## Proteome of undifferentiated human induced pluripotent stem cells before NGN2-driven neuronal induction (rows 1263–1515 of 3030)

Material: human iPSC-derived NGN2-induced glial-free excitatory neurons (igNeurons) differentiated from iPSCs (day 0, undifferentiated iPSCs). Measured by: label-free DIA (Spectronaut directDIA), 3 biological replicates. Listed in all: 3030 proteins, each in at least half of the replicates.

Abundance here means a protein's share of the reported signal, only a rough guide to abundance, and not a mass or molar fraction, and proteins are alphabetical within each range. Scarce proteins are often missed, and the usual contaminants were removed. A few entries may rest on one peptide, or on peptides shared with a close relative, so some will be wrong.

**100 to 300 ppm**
• AAMP – Angio-associated migratory cell protein
• ACO1 – Cytoplasmic aconitate hydratase
• ARF5 – ADP-ribosylation factor 5
• ARFIP1 – Arfaptin-1
• ARL1 – ADP-ribosylation factor-like protein 1
• ARMT1 – Damage-control phosphatase ARMT1
• ATP1B1 – Sodium/potassium-transporting ATPase subunit beta-1
• ATP5F1D – ATP synthase F(1) complex subunit delta, mitochondrial
• ATP5MK – ATP synthase F(0) complex subunit k, mitochondrial
• BCCIP – BRCA2 and CDKN1A-interacting protein
• CAB39 – Calcium-binding protein 39
• CDV3 – Protein CDV3 homolog
• CLNS1A – Methylosome subunit pICln
• CNBP – CCHC-type zinc finger nucleic acid binding protein
• COL18A1 – Collagen alpha-1(XVIII) chain
• CPD – Carboxypeptidase D
• CYB5A – Cytochrome b5
• DDI2 – Protein DDI1 homolog 2
• DNM1L – Dynamin-1-like protein
• DPM1 – Dolichol-phosphate mannosyltransferase subunit 1
• ECI1 – Enoyl-CoA delta isomerase 1, mitochondrial
• ELP1 – Elongator complex protein 1
• EPHA1 – Ephrin type-A receptor 1
• EXOSC10 – Exosome complex component 10
• FADS1 – Acyl-CoA (8-3)-desaturase
• FAR1 – Fatty acyl-CoA reductase 1
• FARSA – Phenylalanine--tRNA ligase alpha subunit
• GALNT2 – Polypeptide N-acetylgalactosaminyltransferase 2
• GFUS – GDP-L-fucose synthase
• GPT2 – Alanine aminotransferase 2
• GSS – Glutathione synthetase
• GTPBP1 – GTP-binding protein 1
• H1-10 – Histone H1.10
• IMPA1 – Inositol monophosphatase 1
• ISOC1 – Isochorismatase domain-containing protein 1
• ITM2C – Integral membrane protein 2C
• LETM1 – Mitochondrial proton/calcium exchanger protein
• MANF – Mesencephalic astrocyte-derived neurotrophic factor
• MAPK3 – Mitogen-activated protein kinase 3
• MPHOSPH10 – U3 small nucleolar ribonucleoprotein protein MPP10
• NDUFA2 – NADH dehydrogenase [ubiquinone] 1 alpha subcomplex subunit 2
• NDUFB8 – NADH dehydrogenase [ubiquinone] 1 beta subcomplex subunit 8, mitochondrial
• NLE1 – Notchless protein homolog 1
• NOSIP – Nitric oxide synthase-interacting protein
• NRAS – GTPase NRas
• NUP107 – Nuclear pore complex protein Nup107
• OGDH – 2-oxoglutarate dehydrogenase complex component E1
• PCDHB2 – Protocadherin beta-2
• PFDN5 – Prefoldin subunit 5
• PGM1 – Phosphoglucomutase-1
• PLAA – Phospholipase A-2-activating protein
• PNPT1 – Polyribonucleotide nucleotidyltransferase 1, mitochondrial
• POLR2A – DNA-directed RNA polymerase II subunit RPB1
• PPP2R2A – Serine/threonine-protein phosphatase 2A 55 kDa regulatory subunit B alpha isoform
• PSMD12 – 26S proteasome non-ATPase regulatory subunit 12
• PSMD5 – 26S proteasome non-ATPase regulatory subunit 5
• PSMD6 – 26S proteasome non-ATPase regulatory subunit 6
• PSMG2 – Proteasome assembly chaperone 2
• RAB1A – Ras-related protein Rab-1A
• RFC2 – Replication factor C subunit 2
• RFC4 – Replication factor C subunit 4
• RPAP3 – RNA polymerase II-associated protein 3
• RTCA – RNA 3'-terminal phosphate cyclase
• SALL2 – Sal-like protein 2
• SCAF4 – SR-related and CTD-associated factor 4
• SCCPDH – Saccharopine dehydrogenase-like oxidoreductase
• SCP2 – Sterol carrier protein 2
• SDCBP – Syntenin-1
• SKIC2 – Superkiller complex protein 2
• SLC7A5 – Large neutral amino acids transporter small subunit 1
• SRPK1 – SRSF protein kinase 1
• STX1A – Syntaxin-1A
• SUCLA2 – Succinate--CoA ligase [ADP-forming] subunit beta, mitochondrial
• TCERG1 – Transcription elongation regulator 1
• THOC6 – THO complex subunit 6
• TMED4 – Transmembrane emp24 domain-containing protein 4
• TOMM22 – Mitochondrial import receptor subunit TOM22 homolog
• TPR – Nucleoprotein TPR
• UBE2E1 – Ubiquitin-conjugating enzyme E2 E1
• UBLCP1 – Ubiquitin-like domain-containing CTD phosphatase 1
• USP9X – Ubiquitin carboxyl-terminal hydrolase 9X
• VPS26A – Vacuolar protein sorting-associated protein 26A

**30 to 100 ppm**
• ABCF2 – ATP-binding cassette sub-family F member 2
• ACSS2 – Acetyl-coenzyme A synthetase, cytoplasmic
• AGFG1 – Arf-GAP domain and FG repeat-containing protein 1
• AGK – Acylglycerol kinase, mitochondrial
• AK1 – Adenylate kinase isoenzyme 1
• ALYREF – THO complex subunit 4
• AP2A2 – AP-2 complex subunit alpha-2
• AP3D1 – AP-3 complex subunit delta-1
• AP3S1 – AP-3 complex subunit sigma-1
• ARFGAP1 – ADP-ribosylation factor GTPase-activating protein 1
• ARID3B – AT-rich interactive domain-containing protein 3B
• ARL6IP5 – PRA1 family protein 3
• ARMC6 – Armadillo repeat-containing protein 6
• ATP13A1 – Endoplasmic reticulum transmembrane helix translocase
• ATP6V0D1 – V-type proton ATPase subunit d 1
• ATP6V1C1 – V-type proton ATPase subunit C 1
• C1QBP – Complement component 1 Q subcomponent-binding protein, mitochondrial
• CAPZA2 – F-actin-capping protein subunit alpha-2
• CBX1 – Chromobox protein homolog 1
• CD9 – CD9 antigen
• CEBPZ – CCAAT/enhancer-binding protein zeta
• CHCHD3 – MICOS complex subunit MIC19
• CHEK1 – Serine/threonine-protein kinase Chk1
• CLINT1 – Clathrin interactor 1
• COA7 – Cytochrome c oxidase assembly factor 7
• COPS3 – COP9 signalosome complex subunit 3
• COPS4 – COP9 signalosome complex subunit 4
• COPS8 – COP9 signalosome complex subunit 8
• CPNE3 – Copine-3
• CPVL – Probable serine carboxypeptidase CPVL
• CTR9 – RNA polymerase-associated protein CTR9 homolog
• DCAF7 – DDB1- and CUL4-associated factor 7
• DDX20 – Probable ATP-dependent RNA helicase DDX20
• DDX27 – Probable ATP-dependent RNA helicase DDX27
• DDX39A – ATP-dependent RNA helicase DDX39A
• DNAAF5 – Dynein axonemal assembly factor 5
• DRG2 – Developmentally-regulated GTP-binding protein 2
• DSG2 – Desmoglein-2
• DYNC1LI2 – Cytoplasmic dynein 1 light intermediate chain 2
• EFL1 – Elongation factor-like GTPase 1
• EHD4 – EH domain-containing protein 4
• EIF1AX – Eukaryotic translation initiation factor 1A, X-chromosomal
• ENO2 – Gamma-enolase
• EPB41 – Protein 4.1
• EPB41L2 – Band 4.1-like protein 2
• ERP44 – Endoplasmic reticulum resident protein 44
• ESRP1 – Epithelial splicing regulatory protein 1
• FABP7 – Fatty acid-binding protein, brain
• FIP1L1 – Pre-mRNA 3'-end-processing factor FIP1
• FLII – Protein flightless-1 homolog
• FTO – Alpha-ketoglutarate-dependent dioxygenase FTO
• FXR1 – RNA-binding protein FXR1
• GEMIN5 – Gem-associated protein 5
• GFM1 – Elongation factor G, mitochondrial
• GJA1 – Gap junction alpha-1 protein
• GLUD1 – Glutamate dehydrogenase 1, mitochondrial
• GMPPB – Mannose-1-phosphate guanylyltransferase catalytic subunit beta
• GSK3B – Glycogen synthase kinase-3 beta
• HELLS – Lymphoid-specific helicase
• HSPA6 – Heat shock 70 kDa protein 6
• IDH3A – Isocitrate dehydrogenase [NAD] subunit alpha, mitochondrial
• IGF2BP2 – Insulin-like growth factor 2 mRNA-binding protein 2
• IQGAP1 – Ras GTPase-activating-like protein IQGAP1
• ITPK1 – Inositol-tetrakisphosphate 1-kinase
• KEAP1 – Kelch-like ECH-associated protein 1
• KLC1 – Kinesin light chain 1
• LGMN – Legumain
• LMNA – Prelamin-A/C
• LMNB2 – Lamin-B2
• LSM2 – U6 snRNA-associated Sm-like protein LSm2
• MAP2 – Microtubule-associated protein 2
• MAVS – Mitochondrial antiviral-signaling protein
• MCMBP – Mini-chromosome maintenance complex-binding protein
• MCU – Calcium uniporter protein, mitochondrial
• METTL13 – eEF1A lysine and N-terminal methyltransferase
• MLEC – Malectin
• MRE11 – Double-strand break repair protein MRE11
• MRPL38 – Large ribosomal subunit protein mL38
• MRPS17 – Small ribosomal subunit protein uS17m
• MRPS2 – Small ribosomal subunit protein uS2m
• MRPS27 – Small ribosomal subunit protein mS27
• MRPS30 – Large ribosomal subunit protein mL65
• MYBBP1A – Myb-binding protein 1A
• MYEF2 – Myelin expression factor 2
• MYO1B – Unconventional myosin-Ib
• NAGK – N-acetyl-D-glucosamine kinase
• NANS – N-acetylneuraminate-9-phosphate synthase
• NAXE – NAD(P)H-hydrate epimerase
• NCAPH – Condensin complex subunit 2
• NCBP1 – Nuclear cap-binding protein subunit 1
• NCBP2 – Nuclear cap-binding protein subunit 2
• NDRG3 – Protein NDRG3
• NECAP1 – Adaptin ear-binding coat-associated protein 1
• NECTIN2 – Nectin-2
• NFYC – Nuclear transcription factor Y subunit gamma
• NHP2 – H/ACA ribonucleoprotein complex subunit 2
• NME2 – Nucleoside diphosphate kinase B
• NOP9 – Nucleolar protein 9
• NPM3 – Nucleoplasmin-3
• NUFIP2 – FMR1-interacting protein NUFIP2
• NUP54 – Nucleoporin p54
• OSBP – Oxysterol-binding protein 1
• PFKL – ATP-dependent 6-phosphofructokinase, liver type
• PLBD2 – Putative phospholipase B-like 2
• PLCG1 – 1-phosphatidylinositol 4,5-bisphosphate phosphodiesterase gamma-1
• PMPCA – Mitochondrial-processing peptidase subunit alpha
• PNP – Purine nucleoside phosphorylase
• POLD1 – DNA polymerase delta catalytic subunit
• POLR2B – DNA-directed RNA polymerase II subunit RPB2
• POU2F1 – POU domain, class 2, transcription factor 1
• PPIL1 – Peptidyl-prolyl cis-trans isomerase-like 1
• PPP1CB – Serine/threonine-protein phosphatase PP1-beta catalytic subunit
• PRKAR2A – cAMP-dependent protein kinase type II-alpha regulatory subunit
• PRPF4 – U4/U6 small nuclear ribonucleoprotein Prp4
• PRPSAP1 – Phosphoribosyl pyrophosphate synthase-associated protein 1
• PRXL2A – Peroxiredoxin-like 2A
• PSMF1 – Proteasome inhibitor PI31 subunit
• PTPN11 – Tyrosine-protein phosphatase non-receptor type 11
• QPRT – Nicotinate-nucleotide pyrophosphorylase [carboxylating]
• QRICH1 – Transcriptional regulator QRICH1
• RAB18 – Ras-related protein Rab-18
• RAB2A – Ras-related protein Rab-2A
• RBP1 – Retinol-binding protein 1
• RFC5 – Replication factor C subunit 5
• RHOT2 – Mitochondrial Rho GTPase 2
• RNPEP – Aminopeptidase B
• RO60 – RNA-binding protein RO60
• RRBP1 – Ribosome-binding protein 1
• RTF1 – RNA polymerase-associated protein RTF1 homolog
• SALL4 – Sal-like protein 4
• SAMM50 – Sorting and assembly machinery component 50 homolog
• SEC23B – Protein transport protein Sec23B
• SEC63 – Translocation protein SEC63 homolog
• SF3A2 – Splicing factor 3A subunit 2
• SMAD4 – Mothers against decapentaplegic homolog 4
• SNRPA1 – U2 small nuclear ribonucleoprotein A'
• SNX5 – Sorting nexin-5
• SRP68 – Signal recognition particle subunit SRP68
• SSBP3 – Single-stranded DNA-binding protein 3
• STAT1 – Signal transducer and activator of transcription 1-alpha/beta
• STT3B – Dolichyl-diphosphooligosaccharide--protein glycosyltransferase subunit STT3B
• SUGP2 – SURP and G-patch domain-containing protein 2
• SUPT5H – Transcription elongation factor SPT5
• THOC3 – THO complex subunit 3
• TMEM43 – Transmembrane protein 43
• TMX2 – Thioredoxin-related transmembrane protein 2
• TNPO3 – Transportin-3
• TOMM40 – Mitochondrial import receptor subunit TOM40 homolog
• TPM4 – Tropomyosin alpha-4 chain
• TPT1 – Translationally-controlled tumor protein
• TWF2 – Twinfilin-2
• UBE2S – Ubiquitin-conjugating enzyme E2 S
• UBE2T – Ubiquitin-conjugating enzyme E2 T
• UBE2Z – Ubiquitin-conjugating enzyme E2 Z
• UFC1 – Ubiquitin-fold modifier-conjugating enzyme 1
• UFM1 – Ubiquitin-fold modifier 1
• UGGT1 – UDP-glucose:glycoprotein glucosyltransferase 1
• UROD – Uroporphyrinogen decarboxylase
• USP39 – Ubiquitin carboxyl-terminal hydrolase 39
• USP7 – Ubiquitin carboxyl-terminal hydrolase 7
• USP8 – Ubiquitin carboxyl-terminal hydrolase 8
• VRK1 – Serine/threonine-protein kinase VRK1
• WDR18 – WD repeat-containing protein 18
• WDR5 – WD repeat-containing protein 5
• XPO5 – Exportin-5
• YBX3 – Y-box-binding protein 3
• YTHDF1 – YTH domain-containing family protein 1
• ZC3H15 – Zinc finger CCCH domain-containing protein 15
• ZC3HAV1 – Zinc finger CCCH-type antiviral protein 1
• ZMPSTE24 – CAAX prenyl protease 1 homolog
• ZMYM2 – Zinc finger MYM-type protein 2